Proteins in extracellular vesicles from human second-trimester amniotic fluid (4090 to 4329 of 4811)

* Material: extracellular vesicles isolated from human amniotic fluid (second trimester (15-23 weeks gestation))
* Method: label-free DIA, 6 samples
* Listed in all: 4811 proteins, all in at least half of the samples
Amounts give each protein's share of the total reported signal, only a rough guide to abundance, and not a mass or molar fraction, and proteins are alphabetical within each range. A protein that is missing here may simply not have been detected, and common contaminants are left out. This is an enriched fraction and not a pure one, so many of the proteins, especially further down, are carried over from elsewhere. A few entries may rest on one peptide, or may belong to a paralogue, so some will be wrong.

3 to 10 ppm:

| gene | annotated in |
| --- | --- |
| AKT1 | cytoplasm and nucleus |
| ATP12A | apical cell membrane |
| BPNT2 | Golgi |
| CAVIN1 | membrane and caveola |
| CIRBP | nucleus and nucleoplasm |
| DCAF8 | nucleus and cytoplasm |
| DLD | mitochondrion and nucleus |
| DNAJC7 | cytoplasm and nucleus |
| EIF2B3 | cytoplasm and cytosol |
| ELN | secreted and extracellular space |
| ERICH5 |  |
| ESRP1 | nucleus |
| FAHD1 | mitochondrion and cytoplasm |
| FAM98C |  |
| GDPD2 | cell membrane and cytoplasm |
| HDAC11 | nucleus |
| HMGN2 | nucleus and cytoplasm |
| IGKV2D-30 | secreted and cell membrane |
| IL6R | cell membrane and secreted |
| IPO8 | cytoplasm and nucleus |
| IRF6 | nucleus and cytoplasm |
| KLK11 | secreted and Golgi |
| LMNB2 | nucleus |
| LSM3 | nucleus |
| MCCC2 | mitochondrion |
| NDUFV2 | mitochondrion |
| NECAP1 | cytoplasmic vesicle and clathrin-coated vesicle membrane |
| NLN | mitochondrion and cytoplasm |
| NOS2 | cytoplasm and cytosol |
| NXN | cytoplasm and cytosol |
| PCCB | mitochondrion |
| PDPK1/PDPK2P | cytoplasm and nucleus |
| PIP4P1 | late endosome membrane and lysosome |
| PLA2G15 | lysosome and secreted |
| PPFIBP2 |  |
| PRG4 | secreted |
| PRKCH | cytoplasm |
| PTGR3 | peroxisome |
| PTPN1 | endoplasmic reticulum |
| RALGAPA2 | cytoplasm |
| RIPK4 | cytoplasm and membrane |
| SDK1 | cell membrane and synapse |
| SEC14L2 | cytoplasm and nucleus |
| SEC23IP | cytoplasmic vesicle and copii-coated vesicle membrane |
| SEMA3G | secreted |
| SERINC3 | cell membrane and Golgi |
| SLC12A6 | cell membrane and basolateral cell membrane |
| SLC26A11 | cell membrane and lysosome |
| SLC39A1 | cell membrane and endoplasmic reticulum |
| SNTN | cell projection and cilium |
| SPRYD4 |  |
| SRPRA | endoplasmic reticulum |
| ST3GAL5 | Golgi |
| TARS3 | cytoplasm and nucleus |
| TLR5 | cell membrane |
| TMX1 | endoplasmic reticulum and mitochondrion |
| TRAPPC11 | Golgi |
| TSPAN1 | cell membrane and lysosome |
| TUBGCP3 | cytoplasm and cytoskeleton |
| UBQLN4 | nucleus and cytoplasm |
| VBP1 | cytoplasm and nucleus |
| XYLT1 | Golgi and secreted |

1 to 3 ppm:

| gene | annotated in |
| --- | --- |
| ABCA3 | endosome and multivesicular body membrane |
| ACAA1 | peroxisome |
| ACAP2 | cell membrane and endosome membrane |
| ACBD3 | Golgi and mitochondrion |
| ADGRF5 | cell membrane |
| ADPGK | secreted |
| AKAP13 | cytoplasm and cytosol |
| AKT2 | cytoplasm and nucleus |
| ALDH5A1 | mitochondrion |
| ALOX15B | nucleus and cytoplasm |
| ALS2 |  |
| ANKRD13A | cell membrane and late endosome |
| ARHGEF37 |  |
| ASCC2 | nucleus |
| ATAD3A | mitochondrion |
| ATP11B | recycling endosome membrane and early endosome |
| ATP4B | apical cell membrane and cell membrane |
| ATP5ME | mitochondrion |
| BAG5 |  |
| BBS9 | cytoplasm and cytoskeleton |
| BHMT | cytoplasm and cytosol |
| BIN1 | nucleus and cytoplasm |
| BTN2A1 | membrane |
| CA3 | cytoplasm |
| CA6 | secreted |
| CASTOR1 | cytoplasm and cytosol |
| CBL | cytoplasm and cell membrane |
| CBLC |  |
| CCDC17 |  |
| CDC23 |  |
| CERT1 | cytoplasm and Golgi |
| CHD4 | nucleus and cytoplasm |
| CHI3L2 | secreted |
| CIT | cytoplasm |
| CLDN14 | cell junction and tight junction |
| CLINT1 | cytoplasm and perinuclear region |
| CLSTN3 | postsynaptic cell membrane and endoplasmic reticulum |
| CMTM8 | membrane and cytoplasm |
| CNOT9 | nucleus and cytoplasm |
| CNRIP1 |  |
| COMMD10 | cytoplasm and nucleus |
| COMMD9 | nucleus and cytoplasmic vesicle |
| CYB5R1 | membrane |
| DAPP1 | cytoplasm and membrane |
| DCHS1 | cell membrane |
| DEFA1/DEFA3 | secreted |
| DHCR24 | endoplasmic reticulum and Golgi |
| DHX30 | cytoplasm and mitochondrion |
| DNAAF5 | cytoplasm and dynein axonemal particle |
| DNM1 | cell membrane and membrane |
| DOCK1 | cytoplasm and membrane |
| DOCK6 | cytoplasm and perinuclear region |
| DPP6 | cell membrane |
| DTX3L | cytoplasm and nucleus |
| EEFSEC | cytoplasm and nucleus |
| ELMO2 | cytoplasm and cytosol |
| ENG | cell membrane |
| EPDR1 | lysosome and secreted |
| ERBB3 | cell membrane and secreted |
| ERC2 | cytoplasm and synapse |
| EXOC3L4 |  |
| FABP9 | cytoplasm |
| FAM83F | cell membrane |
| FAM91A1 | Golgi and cytoplasmic vesicle |
| FARP1 | cell membrane and synapse |
| FCER1G | cell membrane |
| FDXR | mitochondrion |
| FIBIN | secreted and Golgi |
| FUBP1 | nucleus |
| FUT1 | Golgi |
| FUT2 | Golgi |
| GALNT16 | Golgi |
| GAR1 | nucleus and nucleolus |
| GIMAP4 | cytoplasm and cytosol |
| GLT8D2 | membrane |
| GOLGA3 | cytoplasm and Golgi |
| GOLM1 | Golgi |
| H1-2 | nucleus and chromosome |
| H2AC4/H2AC25 | nucleus and chromosome |
| HECTD1 |  |
| HOMER1 | cytoplasm and postsynaptic density |
| HSPB6 | cytoplasm and nucleus |
| IFI16 | nucleus and cytoplasm |
| IGLV5-37 | secreted and cell membrane |
| IL4I1 | secreted and lysosome |
| KHSRP | nucleus and cytoplasm |
| KIF21A | cytoplasm and cytoskeleton |
| KLC1 | cell projection and growth cone |
| KLC3 | cytoplasm and cytoskeleton |
| KTN1 | endoplasmic reticulum |
| LAD1 | secreted and extracellular space |
| LGI2 | secreted |
| LMBRD1 | endoplasmic reticulum and lysosome |
| LRP10 | membrane and coated pit |
| MAP2K6 | nucleus and cytoplasm |
| MAP4K5 | cytoplasm |
| MAPKBP1 | cytoplasm and nucleus |
| MAPT | cytoplasm and cytosol |
| MPP1 | cell membrane and cell projection |
| MTHFR |  |
| MYD88 | cytoplasm and nucleus |
| MYL9 | cytoplasm and cytoskeleton |
| NBEAL1 |  |
| NDUFA4 | mitochondrion |
| NLRP2 | cytoplasm |
| NOTCH2 | cell membrane and nucleus |
| NTPCR |  |
| NUP85 | nucleus and nuclear pore complex |
| OAS2 | cytoplasm and perinuclear region |
| OPLAH | cytoplasm and cytosol |
| OTUB2 |  |
| OTUD7B | cytoplasm and nucleus |
| OXR1 | mitochondrion |
| PCDH18 | cell membrane |
| PCSK1 | cytoplasmic vesicle and secretory vesicle |
| PFDN2 | nucleus and cytoplasm |
| PGAM5 | mitochondrion |
| PHYHIPL |  |
| PIK3R1 |  |
| PITPNM1 | cytoplasm and Golgi |
| PKD2 | cell projection and cilium membrane |
| PKN1 | cytoplasm and nucleus |
| PPP1R16A | cell membrane |
| PPP6R1 | cytoplasm |
| PSAP | lysosome and secreted |
| PSAPL1 | secreted |
| PSME3 | nucleus and cytoplasm |
| RABGGTB |  |
| RALBP1 | cell membrane and cytoplasm |
| RANBP10 | cytoplasm and cytosol |
| RAP1GAP | Golgi |
| REPS1 | membrane and clathrin-coated pit |
| RFNG | Golgi |
| RPL36AL | cytoplasm |
| RPS29 | cytoplasm and cytosol |
| RPS4Y1 |  |
| SCAPER | endoplasmic reticulum and nucleus |
| SCIN | cytoplasm and cytoskeleton |
| SEPTIN5 | cytoplasm and cytoskeleton |
| SGSH | lysosome |
| SHTN1 | perikaryon and cell projection |
| SLC25A12 | mitochondrion |
| SLC2A10 | endomembrane system and cytoplasm |
| SLC4A4 | basolateral cell membrane and cell membrane |
| SMPD3 | Golgi and cell membrane |
| SRP72 | cytoplasm and endoplasmic reticulum |
| SSC5D | secreted and cytoplasm |
| STT3B | endoplasmic reticulum |
| STX8 | membrane |
| STXBP5 | cytoplasm and cell membrane |
| SUCLG1 | mitochondrion |
| SUMF1 | endoplasmic reticulum |
| TBC1D15 | cytoplasm |
| TCP11L1 |  |
| TECR | endoplasmic reticulum |
| TENM2 | cell membrane and presynaptic cell membrane |
| TGFBR2 | cell membrane and membrane raft |
| TIAL1 | nucleus and cytoplasm |
| TMEM14C | mitochondrion |
| TPRG1L | cytoplasmic vesicle and secretory vesicle |
| TRAV36DV7 | cell membrane |
| TRIM14 | mitochondrion and cytoplasmic vesicle |
| TRIM26 | cytoplasm and nucleus |
| TRIM38 | cytoplasm |
| TTC39C |  |
| TTC7B | cytoplasm and cytosol |
| TUBGCP2 | cytoplasm and cytoskeleton |
| UBE2O | cytoplasm and nucleus |
| UBP1 | nucleus |
| USP8 | cytoplasm and nucleus |
| VPS39 | cytoplasm and lysosome |
| VPS41 | endosome membrane and late endosome membrane |
| WASHC2A/WASHC2C | early endosome membrane and cell membrane |
| YIPF4 | Golgi |
| YTHDF3/YTHDF1/YTHDF2 | cytoplasm and cytosol |
| ZC3HAV1L |  |
| ZDHHC18 | Golgi |
| ZFR | nucleus and cytoplasm |